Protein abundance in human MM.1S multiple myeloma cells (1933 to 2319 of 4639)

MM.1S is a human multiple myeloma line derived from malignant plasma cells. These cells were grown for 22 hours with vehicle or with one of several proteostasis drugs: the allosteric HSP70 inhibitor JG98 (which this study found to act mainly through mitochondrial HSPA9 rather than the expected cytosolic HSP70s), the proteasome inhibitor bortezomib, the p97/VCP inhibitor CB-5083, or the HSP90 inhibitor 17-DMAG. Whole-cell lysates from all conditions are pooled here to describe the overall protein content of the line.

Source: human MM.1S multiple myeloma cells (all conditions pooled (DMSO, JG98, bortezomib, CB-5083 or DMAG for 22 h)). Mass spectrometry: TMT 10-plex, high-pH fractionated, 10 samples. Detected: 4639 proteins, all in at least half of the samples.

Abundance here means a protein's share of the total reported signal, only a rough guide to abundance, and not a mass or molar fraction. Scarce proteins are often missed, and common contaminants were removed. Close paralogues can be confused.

1933. Mitochondrial intermembrane space import and assembly protein 40 (CHCHD4): 100 ppm
1934. MYG1 exonuclease (MYG1): 100 ppm
1935. Zinc finger protein 22 (ZNF22): 100 ppm
1936. Bifunctional arginine demethylase and lysyl-hydroxylase JMJD6 (JMJD6): 100 ppm
1937. MICOS complex subunit MIC13 (MICOS13): 100 ppm
1938. Cleavage stimulation factor subunit 3 (CSTF3): 100 ppm
1939. Ubiquitin thioesterase otulin (OTULIN): 100 ppm
1940. Nucleosome-remodeling factor subunit BPTF (BPTF): 100 ppm
1941. Large ribosomal subunit protein mL38 (MRPL38): 100 ppm
1942. Ribose-5-phosphate isomerase (RPIA): 100 ppm
1943. Rab-like protein 6 (RABL6): 100 ppm
1944. Phosphoserine phosphatase (PSPH): 100 ppm
1945. Cytosolic 5'-nucleotidase 3A (NT5C3A): 100 ppm
1946. Leucine-rich repeat-containing protein 40 (LRRC40): 100 ppm
1947. U3 small nucleolar RNA-associated protein 6 homolog (UTP6): 100 ppm
1948. Protein PBDC1 (PBDC1): 100 ppm
1949. DNA-directed RNA polymerases I and III subunit RPAC2 (POLR1D): 100 ppm
1950. Condensin complex subunit 3 (NCAPG): 100 ppm
1951. Tapasin (TAPBP): 100 ppm
1952. RNA-binding protein PNO1 (PNO1): 100 ppm
1953. V-type proton ATPase subunit H (ATP6V1H): 100 ppm
1954. Synaptogyrin-2 (SYNGR2): 100 ppm
1955. 26S proteasome non-ATPase regulatory subunit 10 (PSMD10): 100 ppm
1956. SAP30-binding protein (SAP30BP): 100 ppm
1957. Importin-7 (IPO7): 100 ppm
1958. Negative elongation factor E (NELFE): 100 ppm
1959. Mitochondrial import inner membrane translocase subunit Tim8 A (TIMM8A): 100 ppm
1960. Small ribosomal subunit protein bS21m (MRPS21): 100 ppm
1961. Hexokinase-2 (HK2): 100 ppm
1962. 2-oxoisovalerate dehydrogenase subunit beta, mitochondrial (BCKDHB): 100 ppm
1963. Chromodomain-helicase-DNA-binding protein 1 (CHD1): 100 ppm
1964. Golgin subfamily A member 2 (GOLGA2): 100 ppm
1965. Unconventional myosin-Ic (MYO1C): 100 ppm
1966. Cytochrome c oxidase subunit 2 (MT-CO2): 100 ppm
1967. Structural maintenance of chromosomes protein 6 (SMC6): 100 ppm
1968. Rab GDP dissociation inhibitor alpha (GDI1): 100 ppm
1969. Protein kinase C alpha type (PRKCA): 100 ppm
1970. Terminal uridylyltransferase 7 (TUT7): 100 ppm
1971. Phosphoacetylglucosamine mutase (PGM3): 100 ppm
1972. ELMO domain-containing protein 2 (ELMOD2): 100 ppm
1973. RNA helicase aquarius (AQR): 100 ppm
1974. Superkiller complex protein 3 (SKIC3): 100 ppm
1975. Histone acetyltransferase p300 (EP300): 99 ppm
1976. Replication termination factor 2 (RTF2): 99 ppm
1977. Phosphatidylinositol-binding clathrin assembly protein (PICALM): 99 ppm
1978. Integrin beta-1 (ITGB1): 99 ppm
1979. TRAF3-interacting JNK-activating modulator (TRAF3IP3): 99 ppm
1980. Large ribosomal subunit protein uL23m (MRPL23): 99 ppm
1981. Cell cycle control protein 50A (TMEM30A): 99 ppm
1982. Thymidine kinase, cytosolic (TK1): 99 ppm
1983. Atypical kinase COQ8A, mitochondrial (COQ8A): 99 ppm
1984. MOB kinase activator 3A (MOB3A): 99 ppm
1985. Syntaxin-binding protein 2 (STXBP2): 99 ppm
1986. PH-interacting protein (PHIP): 99 ppm
1987. Ubiquitin-like FUBI-ribosomal protein eS30 fusion protein (FAU): 98 ppm
1988. Poly(A) RNA polymerase, mitochondrial (MTPAP): 98 ppm
1989. Peptidyl-prolyl cis-trans isomerase FKBP1A (FKBP1A): 98 ppm
1990. Stromal cell-derived factor 2 (SDF2): 98 ppm
1991. Large ribosomal subunit protein uL24 (RPL26): 98 ppm
1992. Exocyst complex component 1 (EXOC1): 98 ppm
1993. Aspartyl/asparaginyl beta-hydroxylase (ASPH): 98 ppm
1994. Peptide-N(4)-(N-acetyl-beta-glucosaminyl)asparagine amidase (NGLY1): 98 ppm
1995. Metaxin-2 (MTX2): 98 ppm
1996. ADP-ribosylation factor-like protein 3 (ARL3): 98 ppm
1997. DNA repair protein complementing XP-C cells (XPC): 98 ppm
1998. Putative protein-lysine deacylase ABHD14B (ABHD14B): 97 ppm
1999. Cytoplasmic aconitate hydratase (ACO1): 97 ppm
2000. RNA-binding protein FXR2 (FXR2): 97 ppm
2001. Target of EGR1 protein 1 (TOE1): 97 ppm
2002. Replication factor C subunit 5 (RFC5): 97 ppm
2003. tRNA N(3)-cytidine methyltransferase METTL2B (METTL2B): 97 ppm
2004. Coiled-coil-helix-coiled-coil-helix domain-containing protein 2 (CHCHD2/CHCHD2P9): 97 ppm
2005. PCNA-associated factor (PCLAF): 97 ppm
2006. ATP-dependent RNA helicase DHX8 (DHX8): 97 ppm
2007. Sec1 family domain-containing protein 1 (SCFD1): 97 ppm
2008. Aspartate--tRNA ligase, mitochondrial (DARS2): 97 ppm
2009. Protein phosphatase 1 regulatory subunit 7 (PPP1R7): 97 ppm
2010. Surfeit locus protein 4 (SURF4): 97 ppm
2011. Nucleolar MIF4G domain-containing protein 1 (NOM1): 96 ppm
2012. UDP-glucose 6-dehydrogenase (UGDH): 96 ppm
2013. Serine/threonine-protein kinase mTOR (MTOR): 96 ppm
2014. mRNA cap guanine-N(7) methyltransferase (RNMT): 96 ppm
2015. Small ribosomal subunit protein uS2m (MRPS2): 96 ppm
2016. Superkiller complex protein 8 (SKIC8): 96 ppm
2017. Ubiquitin-conjugating enzyme E2 variant 1 (UBE2V1): 96 ppm
2018. Importin subunit alpha-5 (KPNA1): 96 ppm
2019. Protein transport protein Sec24D (SEC24D): 96 ppm
2020. Transmembrane 9 superfamily member 4 (TM9SF4): 96 ppm
2021. Dihydroorotate dehydrogenase (quinone), mitochondrial (DHODH): 96 ppm
2022. Adenosylhomocysteinase 3 (AHCYL2): 96 ppm
2023. Mitotic spindle assembly checkpoint protein MAD1 (MAD1L1): 96 ppm
2024. Casein kinase II subunit alpha' (CSNK2A2): 96 ppm
2025. Peptidyl-prolyl cis-trans isomerase H (PPIH): 96 ppm
2026. WW domain-containing adapter protein with coiled-coil (WAC): 95 ppm
2027. Iron-sulfur cluster assembly enzyme ISCU (ISCU): 95 ppm
2028. Ribosome-releasing factor 2, mitochondrial (GFM2): 95 ppm
2029. Sickle tail protein homolog (KIAA1217): 95 ppm
2030. Protein SCO2 homolog, mitochondrial (SCO2): 95 ppm
2031. Protein arginine N-methyltransferase 5 (PRMT5): 95 ppm
2032. Probable ATP-dependent RNA helicase DDX20 (DDX20): 95 ppm
2033. Disks large homolog 1 (DLG1): 95 ppm
2034. Nuclear pore complex protein Nup133 (NUP133): 95 ppm
2035. Polycomb protein EED (EED): 95 ppm
2036. Lysosome membrane protein 2 (SCARB2): 95 ppm
2037. Rho GTPase-activating protein 30 (ARHGAP30): 95 ppm
2038. dCTP pyrophosphatase 1 (DCTPP1): 95 ppm
2039. Bifunctional 3'-phosphoadenosine 5'-phosphosulfate synthase 2 (PAPSS2): 94 ppm
2040. Enhancer of mRNA-decapping protein 3 (EDC3): 94 ppm
2041. Uroporphyrinogen decarboxylase (UROD): 94 ppm
2042. ER membrane protein complex subunit 1 (EMC1): 94 ppm
2043. Ferrochelatase, mitochondrial (FECH): 94 ppm
2044. Ribosomal RNA-processing protein 8 (RRP8): 94 ppm
2045. C-Jun-amino-terminal kinase-interacting protein 4 (SPAG9): 94 ppm
2046. PDZ and LIM domain protein 3 (PDLIM3): 93 ppm
2047. WD repeat-containing protein 70 (WDR70): 93 ppm
2048. ATP synthase F(0) complex subunit k, mitochondrial (ATP5MK): 93 ppm
2049. Ribosomal RNA small subunit methyltransferase NEP1 (EMG1): 93 ppm
2050. Vacuolar protein sorting-associated protein 26A (VPS26A): 93 ppm
2051. Cytoplasmic FMR1-interacting protein 2 (CYFIP2): 93 ppm
2052. MAP kinase-activated protein kinase 2 (MAPKAPK2): 93 ppm
2053. Regulation of nuclear pre-mRNA domain-containing protein 1B (RPRD1B): 93 ppm
2054. Large ribosomal subunit protein mL51 (MRPL51): 93 ppm
2055. Ubiquitin-conjugating enzyme E2 T (UBE2T): 93 ppm
2056. BH3-interacting domain death agonist (BID): 93 ppm
2057. FMR1-interacting protein NUFIP2 (NUFIP2): 93 ppm
2058. Transforming acidic coiled-coil-containing protein 3 (TACC3): 93 ppm
2059. 3'(2'),5'-bisphosphate nucleotidase 1 (BPNT1): 93 ppm
2060. 7SK snRNA methylphosphate capping enzyme (MEPCE): 93 ppm
2061. Kanadaptin (SLC4A1AP): 93 ppm
2062. Splicing regulatory glutamine/lysine-rich protein 1 (SREK1): 93 ppm
2063. Large ribosomal subunit protein mL55 (MRPL55): 92 ppm
2064. tRNA-dihydrouridine(47) synthase [NAD(P)(+)]-like (DUS3L): 92 ppm
2065. Cysteine desulfurase (NFS1): 92 ppm
2066. Peroxisomal membrane protein 11B (PEX11B): 92 ppm
2067. Radixin (RDX): 92 ppm
2068. Ubiquitin carboxyl-terminal hydrolase 15 (USP15): 91 ppm
2069. COX assembly mitochondrial protein homolog (CMC1): 91 ppm
2070. 5'-AMP-activated protein kinase catalytic subunit alpha-1 (PRKAA1): 91 ppm
2071. Cytosolic Fe-S cluster assembly factor NUBP2 (NUBP2): 91 ppm
2072. Serine/threonine-protein phosphatase 2A catalytic subunit alpha isoform (PPP2CA): 91 ppm
2073. Ribonucleoprotein PTB-binding 1 (RAVER1): 91 ppm
2074. Arfaptin-1 (ARFIP1): 91 ppm
2075. Surfeit locus protein 6 (SURF6): 91 ppm
2076. Talin-2 (TLN2): 91 ppm
2077. ADP-ribosylation factor GTPase-activating protein 2 (ARFGAP2): 91 ppm
2078. DNA-directed RNA polymerase I subunit RPA2 (POLR1B): 91 ppm
2079. Proteasome subunit beta type-5 (PSMB5): 91 ppm
2080. Protein NipSnap homolog 2 (NIPSNAP2): 90 ppm
2081. ATP-dependent RNA helicase DDX54 (DDX54): 90 ppm
2082. Charged multivesicular body protein 7 (CHMP7): 90 ppm
2083. FH1/FH2 domain-containing protein 1 (FHOD1): 90 ppm
2084. Mitochondrial Rho GTPase 2 (RHOT2): 90 ppm
2085. Isocitrate dehydrogenase [NAD] subunit gamma, mitochondrial (IDH3G): 90 ppm
2086. Dipeptidyl peptidase 2 (DPP7): 90 ppm
2087. Protein BRICK1 (BRK1): 90 ppm
2088. Mitochondrial import receptor subunit TOM40 homolog (TOMM40): 90 ppm
2089. Acyl-protein thioesterase 2 (LYPLA2): 90 ppm
2090. 3-hydroxyisobutyrate dehydrogenase, mitochondrial (HIBADH): 90 ppm
2091. Tumor necrosis factor receptor type 1-associated DEATH domain protein (TRADD): 90 ppm
2092. GRIP1-associated protein 1 (GRIPAP1): 90 ppm
2093. Clusterin (CLU): 90 ppm
2094. Protein phosphatase 3 catalytic subunit alpha (PPP3CA): 90 ppm
2095. Aldehyde dehydrogenase family 16 member A1 (ALDH16A1): 89 ppm
2096. Ras-related protein Rab-35 (RAB35): 89 ppm
2097. THO complex subunit 7 (THOC7): 89 ppm
2098. Omega-amidase NIT2 (NIT2): 89 ppm
2099. Replication factor C subunit 2 (RFC2): 89 ppm
2100. Coilin (COIL): 89 ppm
2101. Ubiquitin carboxyl-terminal hydrolase 47 (USP47): 89 ppm
2102. Isochorismatase domain-containing protein 2 (ISOC2): 89 ppm
2103. Beta-glucuronidase (GUSB): 89 ppm
2104. Methylglutaconyl-CoA hydratase, mitochondrial (AUH): 89 ppm
2105. U4/U6.U5 small nuclear ribonucleoprotein 27 kDa protein (SNRNP27): 89 ppm
2106. Protein MAK16 homolog (MAK16): 89 ppm
2107. Zinc-regulated GTPase metalloprotein activator 1A (ZNG1A/ZNG1B/ZNG1E/…): 89 ppm
2108. Double-stranded RNA-binding protein Staufen homolog 2 (STAU2): 89 ppm
2109. Exportin-5 (XPO5): 89 ppm
2110. Nuclear cap-binding protein subunit 2 (NCBP2): 88 ppm
2111. Periodic tryptophan protein 2 homolog (PWP2): 88 ppm
2112. Poly(A)-specific ribonuclease PARN (PARN): 88 ppm
2113. Nuclear pore complex protein Nup107 (NUP107): 88 ppm
2114. Cyclin-dependent kinase 9 (CDK9): 88 ppm
2115. Kinesin-like protein KIFC1 (KIFC1): 88 ppm
2116. Translocon-associated protein subunit delta (SSR4): 88 ppm
2117. Exosome complex component CSL4 (EXOSC1): 88 ppm
2118. Homocysteine-responsive endoplasmic reticulum-resident ubiquitin-like domain member 1 protein (HERPUD1): 88 ppm
2119. Dedicator of cytokinesis protein 10 (DOCK10): 88 ppm
2120. Thioredoxin domain-containing protein 17 (TXNDC17): 88 ppm
2121. Opioid growth factor receptor (OGFR): 88 ppm
2122. Peptidyl-tRNA hydrolase 2, mitochondrial (PTRH2): 88 ppm
2123. UDP-glucose 4-epimerase (GALE): 87 ppm
2124. Selenide, water dikinase 1 (SEPHS1): 87 ppm
2125. Purine nucleoside phosphorylase (PNP): 87 ppm
2126. 3'-5' RNA helicase YTHDC2 (YTHDC2): 87 ppm
2127. GPI-anchor transamidase component PIGT (PIGT): 87 ppm
2128. Guanine nucleotide-binding protein-like 1 (GNL1): 87 ppm
2129. Eukaryotic translation initiation factor 4E transporter (EIF4ENIF1): 87 ppm
2130. ADP-ribose pyrophosphatase, mitochondrial (NUDT9): 87 ppm
2131. Golgi phosphoprotein 3 (GOLPH3): 87 ppm
2132. DNA-directed RNA polymerases I and III subunit RPAC1 (POLR1C): 87 ppm
2133. DNA fragmentation factor subunit alpha (DFFA): 87 ppm
2134. Vacuolar protein sorting-associated protein 4B (VPS4B): 87 ppm
2135. Serine/threonine-protein phosphatase 6 regulatory subunit 1 (PPP6R1): 87 ppm
2136. Tyrosine-protein kinase Fer (FER): 87 ppm
2137. GPI ethanolamine phosphate transferase 3, catalytic subunit (PIGO): 87 ppm
2138. Abl interactor 1 (ABI1): 87 ppm
2139. Signal recognition particle 19 kDa protein (SRP19): 86 ppm
2140. Density-regulated protein (DENR): 86 ppm
2141. Protein FAM107B (FAM107B): 86 ppm
2142. Very-long-chain (3R)-3-hydroxyacyl-CoA dehydratase 3 (HACD3): 86 ppm
2143. Leydig cell tumor 10 kDa protein homolog (C19orf53): 86 ppm
2144. Flotillin-2 (FLOT2): 86 ppm
2145. Y-box-binding protein 3 (YBX3): 86 ppm
2146. Methyl-CpG-binding domain protein 1 (MBD1): 86 ppm
2147. Vacuolar protein sorting-associated protein 29 (VPS29): 86 ppm
2148. DNA-directed RNA polymerases I, II, and III subunit RPABC3 (POLR2H): 86 ppm
2149. ATPase family AAA domain-containing protein 3B (ATAD3B): 86 ppm
2150. Actin-related protein 2/3 complex subunit 5-like protein (ARPC5L): 86 ppm
2151. Regulator of microtubule dynamics protein 3 (RMDN3): 86 ppm
2152. ER membrane protein complex subunit 2 (EMC2): 86 ppm
2153. Regulator of nonsense transcripts 2 (UPF2): 86 ppm
2154. Small ribosomal subunit protein uS15m (MRPS15): 86 ppm
2155. Midasin (MDN1): 86 ppm
2156. Nascent polypeptide-associated complex subunit alpha (NACA): 86 ppm
2157. BPTF-associated chromatin complex component 1 (BACC1): 85 ppm
2158. Telomeric repeat-binding factor 2 (TERF2): 85 ppm
2159. [F-actin]-monooxygenase MICAL1 (MICAL1): 85 ppm
2160. Rab GTPase-binding effector protein 2 (RABEP2): 85 ppm
2161. Serine/threonine-protein phosphatase 6 catalytic subunit (PPP6C): 85 ppm
2162. Large ribosomal subunit protein mL48 (MRPL48): 85 ppm
2163. CCHC-type zinc finger nucleic acid binding protein (CNBP): 85 ppm
2164. tRNA (guanine-N(7)-)-methyltransferase (METTL1): 85 ppm
2165. Phosducin-like protein 3 (PDCL3): 85 ppm
2166. Complex I intermediate-associated protein 30, mitochondrial (NDUFAF1): 85 ppm
2167. Synaptic vesicle membrane protein VAT-1 homolog (VAT1): 85 ppm
2168. E3 ubiquitin-protein ligase UBR5 (UBR5): 85 ppm
2169. Translation initiation factor eIF2B subunit gamma (EIF2B3): 85 ppm
2170. Protein NipSnap homolog 3A (NIPSNAP3A): 84 ppm
2171. Nuclear transport factor 2 (NUTF2): 84 ppm
2172. Transcription factor Sp1 (SP1): 84 ppm
2173. Importin-9 (IPO9): 84 ppm
2174. RNA demethylase ALKBH5 (ALKBH5): 84 ppm
2175. BRO1 domain-containing protein BROX (BROX): 84 ppm
2176. Lysine-specific demethylase 3B (KDM3B): 84 ppm
2177. Forkhead box protein O3 (FOXO3): 84 ppm
2178. Pre-mRNA-splicing factor SLU7 (SLU7): 84 ppm
2179. U3 small nucleolar RNA-associated protein NOL7 (NOL7): 84 ppm
2180. Cullin-4B (CUL4B): 84 ppm
2181. Phospholipid hydroperoxide glutathione peroxidase GPX4 (GPX4): 84 ppm
2182. 26S proteasome non-ATPase regulatory subunit 8 (PSMD8): 84 ppm
2183. Protein PRRC1 (PRRC1): 83 ppm
2184. Zinc finger protein 460 (ZNF460): 83 ppm
2185. Protein scribble homolog (SCRIB): 83 ppm
2186. Ubiquitin carboxyl-terminal hydrolase 36 (USP36): 83 ppm
2187. Pre-mRNA-splicing factor 38B (PRPF38B): 83 ppm
2188. WD repeat-containing protein 91 (WDR91): 83 ppm
2189. Heat shock 70 kDa protein 13 (HSPA13): 83 ppm
2190. V-type proton ATPase subunit d 1 (ATP6V0D1): 83 ppm
2191. Signal peptidase complex catalytic subunit SEC11A (SEC11A): 83 ppm
2192. Neuroguidin (NGDN): 83 ppm
2193. Transcription elongation factor SPT4 (SUPT4H1): 83 ppm
2194. Rabankyrin-5 (ANKFY1): 83 ppm
2195. Bis(5'-nucleosyl)-tetraphosphatase [asymmetrical] (NUDT2): 83 ppm
2196. SH3 domain-binding protein 1 (SH3BP1): 83 ppm
2197. THO complex subunit 5 (THOC5): 83 ppm
2198. Ras-related protein Rap-2b (RAP2B): 83 ppm
2199. Protein LSM12 (LSM12): 82 ppm
2200. MARCKS-related protein (MARCKSL1): 82 ppm
2201. Bifunctional methylenetetrahydrofolate dehydrogenase/cyclohydrolase, mitochondrial (MTHFD2): 82 ppm
2202. TBC1 domain family member 9B (TBC1D9B): 82 ppm
2203. Mesoderm induction early response protein 1 (MIER1): 82 ppm
2204. Glutathione synthetase (GSS): 82 ppm
2205. Ribosomal protein uL30-like (RPL7L1): 82 ppm
2206. Phosphatidylinositol 4-kinase alpha (PI4KA): 82 ppm
2207. Activating signal cointegrator 1 (TRIP4): 82 ppm
2208. MYND-type zinc finger-containing chromatin reader ZMYND8 (ZMYND8): 82 ppm
2209. Pyridoxal-dependent decarboxylase domain-containing protein 1 (PDXDC1): 82 ppm
2210. 1-acyl-sn-glycerol-3-phosphate acyltransferase epsilon (AGPAT5): 82 ppm
2211. Protein dpy-30 homolog (DPY30): 82 ppm
2212. NADH dehydrogenase [ubiquinone] 1 beta subcomplex subunit 6 (NDUFB6): 82 ppm
2213. NADH dehydrogenase [ubiquinone] 1 alpha subcomplex assembly factor 4 (NDUFAF4): 82 ppm
2214. tRNA (uracil-5-)-methyltransferase homolog A (TRMT2A): 82 ppm
2215. Mitochondrial import receptor subunit TOM34 (TOMM34): 81 ppm
2216. Golgi SNAP receptor complex member 1 (GOSR1): 81 ppm
2217. Dimethyladenosine transferase 2, mitochondrial (TFB2M): 81 ppm
2218. E3 ubiquitin-protein ligase ZFP91 (ZFP91): 81 ppm
2219. Catechol O-methyltransferase (COMT): 81 ppm
2220. RNA-binding protein 45 (RBM45): 81 ppm
2221. Mediator of RNA polymerase II transcription subunit 1 (MED1): 81 ppm
2222. Mothers against decapentaplegic homolog 5 (SMAD5): 81 ppm
2223. Copper transport protein ATOX1 (ATOX1): 81 ppm
2224. Mannosyl-oligosaccharide glucosidase (MOGS): 81 ppm
2225. Nucleobindin-2 (NUCB2): 81 ppm
2226. Dolichyl-phosphate beta-glucosyltransferase (ALG5): 81 ppm
2227. Serine/threonine-protein kinase N1 (PKN1): 80 ppm
2228. WD repeat-containing protein 74 (WDR74): 80 ppm
2229. Junctional sarcoplasmic reticulum protein 1 (JSRP1): 80 ppm
2230. Large subunit GTPase 1 homolog (LSG1): 80 ppm
2231. ADP-ribose glycohydrolase MACROD1 (MACROD1): 80 ppm
2232. Mitochondrial import receptor subunit TOM22 homolog (TOMM22): 80 ppm
2233. Mitochondrial assembly of ribosomal large subunit protein 1 (MALSU1): 80 ppm
2234. Peptidyl-prolyl cis-trans isomerase E (PPIE): 80 ppm
2235. Echinoderm microtubule-associated protein-like 3 (EML3): 80 ppm
2236. Mannose-1-phosphate guanylyltransferase catalytic subunit beta (GMPPB): 80 ppm
2237. Dehydrogenase/reductase SDR family member 4 (DHRS4): 80 ppm
2238. NF-kappa-B inhibitor beta (NFKBIB): 80 ppm
2239. Protein LTV1 homolog (LTV1): 80 ppm
2240. Developmentally-regulated GTP-binding protein 2 (DRG2): 80 ppm
2241. Oxysterol-binding protein-related protein 3 (OSBPL3): 80 ppm
2242. Solute carrier family 38 member 10 (SLC38A10): 79 ppm
2243. DNA methyltransferase 1-associated protein 1 (DMAP1): 79 ppm
2244. Selenocysteine-specific elongation factor (EEFSEC): 79 ppm
2245. Serine/threonine-protein phosphatase 1 regulatory subunit 10 (PPP1R10): 79 ppm
2246. Mitochondrial potassium channel (CCDC51): 79 ppm
2247. Methionine aminopeptidase 1 (METAP1): 79 ppm
2248. Peptidyl-prolyl cis-trans isomerase FKBP8 (FKBP8): 79 ppm
2249. RNA N(6)-adenosine-methyltransferase METTL16 (METTL16): 79 ppm
2250. NADH dehydrogenase [ubiquinone] 1 beta subcomplex subunit 4 (NDUFB4): 79 ppm
2251. Protein NipSnap homolog 1 (NIPSNAP1): 79 ppm
2252. EH domain-binding protein 1-like protein 1 (EHBP1L1): 79 ppm
2253. Coiled-coil domain-containing protein 93 (CCDC93): 79 ppm
2254. DISP complex protein LRCH3 (LRCH3): 79 ppm
2255. Exportin-7 (XPO7): 79 ppm
2256. Guanine nucleotide-binding protein-like 3-like protein (GNL3L): 79 ppm
2257. Integrator complex subunit 3 (INTS3): 79 ppm
2258. Neurolysin, mitochondrial (NLN): 79 ppm
2259. Mammalian ependymin-related protein 1 (EPDR1): 78 ppm
2260. Immunoglobulin-binding protein 1 (IGBP1): 78 ppm
2261. F-box only protein 3 (FBXO3): 78 ppm
2262. Beta-2-microglobulin (B2M): 78 ppm
2263. Pyrroline-5-carboxylate reductase 3 (PYCR3): 78 ppm
2264. Ras-related protein Rab-2A (RAB2A): 78 ppm
2265. Nucleolar protein 11 (NOL11): 78 ppm
2266. Alanyl-tRNA editing protein Aarsd1 (AARSD1): 78 ppm
2267. U3 small nucleolar RNA-associated protein 25 homolog (UTP25): 78 ppm
2268. DDB1- and CUL4-associated factor 1 (DCAF1): 78 ppm
2269. DNA-directed RNA polymerase, mitochondrial (POLRMT): 78 ppm
2270. Translocon-associated protein subunit alpha (SSR1): 78 ppm
2271. Large ribosomal subunit protein bL21m (MRPL21): 77 ppm
2272. ADP-ribosylation factor 6 (ARF6): 77 ppm
2273. WD repeat-containing protein 5 (WDR5): 77 ppm
2274. Translation initiation factor eIF2B subunit beta (EIF2B2): 77 ppm
2275. Histone-lysine N-methyltransferase SETD7 (SETD7): 77 ppm
2276. Glucosamine-6-phosphate deaminase 1 (GNPDA1): 77 ppm
2277. Glutamate-rich WD repeat-containing protein 1 (GRWD1): 77 ppm
2278. Malignant T-cell-amplified sequence 1 (MCTS1): 77 ppm
2279. Dynactin subunit 5 (DCTN5): 77 ppm
2280. Nucleolar protein 14 (NOP14): 77 ppm
2281. Protein FRG1 (FRG1): 77 ppm
2282. Antigen peptide transporter 1 (TAP1): 77 ppm
2283. Syntaxin-binding protein 3 (STXBP3): 77 ppm
2284. 1,4-alpha-glucan-branching enzyme (GBE1): 76 ppm
2285. Splicing factor YJU2 (YJU2): 76 ppm
2286. P-selectin glycoprotein ligand 1 (SELPLG): 76 ppm
2287. Eukaryotic translation initiation factor 3 subunit K (EIF3K): 76 ppm
2288. NADH dehydrogenase [ubiquinone] 1 alpha subcomplex subunit 6 (NDUFA6): 76 ppm
2289. Origin recognition complex subunit 3 (ORC3): 76 ppm
2290. Ubiquitin carboxyl-terminal hydrolase 39 (USP39): 76 ppm
2291. tRNA endonuclease ANKZF1 (ANKZF1): 76 ppm
2292. Serine/threonine-protein phosphatase 4 regulatory subunit 2 (PPP4R2): 76 ppm
2293. Extended synaptotagmin-2 (ESYT2): 76 ppm
2294. Bifunctional polynucleotide phosphatase/kinase (PNKP): 76 ppm
2295. Mannose-6-phosphate isomerase (MPI): 76 ppm
2296. DNA damage-binding protein 2 (DDB2): 76 ppm
2297. Activating signal cointegrator 1 complex subunit 2 (ASCC2): 76 ppm
2298. Histone PARylation factor 1 (HPF1): 76 ppm
2299. Protein SCAF11 (SCAF11): 76 ppm
2300. m-AAA protease-interacting protein 1, mitochondrial (MAIP1): 76 ppm
2301. E3 ubiquitin-protein ligase RBX1 (RBX1): 76 ppm
2302. V-type proton ATPase subunit C 1 (ATP6V1C1): 76 ppm
2303. Ubiquitin carboxyl-terminal hydrolase 8 (USP8): 76 ppm
2304. Ribosome production factor 2 homolog (RPF2): 76 ppm
2305. Small ribosomal subunit protein bS6m (MRPS6): 75 ppm
2306. Enoyl-[acyl-carrier-protein] reductase, mitochondrial (MECR): 75 ppm
2307. Biogenesis of lysosome-related organelles complex 1 subunit 2 (BLOC1S2): 75 ppm
2308. SWI/SNF-related matrix-associated actin-dependent regulator of chromatin subfamily A member 2 (SMARCA2): 75 ppm
2309. Coiled-coil and C2 domain-containing protein 1A (CC2D1A): 75 ppm
2310. Phosphatidylinositol 3,4,5-trisphosphate 5-phosphatase 2 (INPPL1): 75 ppm
2311. Ras-related protein Rab-14 (RAB14): 75 ppm
2312. Malonyl-CoA-acyl carrier protein transacylase, mitochondrial (MCAT): 75 ppm
2313. Neudesin (NENF): 75 ppm
2314. Inner centromere protein (INCENP): 75 ppm
2315. Medium-chain acyl-CoA ligase ACSF2, mitochondrial (ACSF2): 75 ppm
2316. Coiled-coil domain-containing protein 50 (CCDC50): 75 ppm
2317. Protein bicaudal D homolog 2 (BICD2): 75 ppm
2318. CGG triplet repeat-binding protein 1 (CGGBP1): 75 ppm
2319. Oxaloacetate tautomerase FAHD2A, mitochondrial (FAHD2A/FAHD2B): 75 ppm